== Glucosyl- and galactosylceramides detected in wild-type human HEK293 cells by HILIC LC-MS/MS ==

Whole wild-type HEK293 cells were analysed with a targeted hydrophilic-interaction (HILIC) LC-MS/MS method that separates glucosylceramide from its isomer galactosylceramide. Glucosylceramide and glucosylsphingosine are the substrates of the lysosomal enzyme glucocerebrosidase (GBA1), and they accumulate when the enzyme is deficient.

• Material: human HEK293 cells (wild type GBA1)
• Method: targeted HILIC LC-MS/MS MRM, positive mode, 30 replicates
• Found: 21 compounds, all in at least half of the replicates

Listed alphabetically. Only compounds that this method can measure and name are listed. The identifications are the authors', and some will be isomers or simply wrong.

• GalCer 18:1;O2/16:0
• GalCer 18:1;O2/18:0
• GalCer 18:1;O2/20:0
• GalCer 18:1;O2/22:0
• GalCer 18:1;O2/22:1
• GalCer 18:1;O2/24:0
• GalCer 18:1;O2/24:1
• GalCer 18:2;O2/18:0
• GalCer 18:2;O2/20:0
• GalCer 18:2;O2/22:0
• GlcCer 18:1;O2/18:0
• GlcCer 18:1;O2/20:0
• GlcCer 18:1;O2/22:0
• GlcCer 18:1;O2/22:1
• GlcCer 18:1;O2/24:0
• GlcCer 18:1;O2/24:1
• GlcCer 18:2;O2/18:0
• GlcCer 18:2;O2/20:0
• GlcCer 18:2;O2/22:0
• Glucosylsphingosine
• HexCer 18:1;O2/16:0

Glucosylsphingosine, the deacylated form of glucosylceramide and a biomarker of Gaucher disease, was detected in wild-type cells. Both glucosyl- and galactosylceramides with 18:1 and 18:2 sphingoid bases were measured.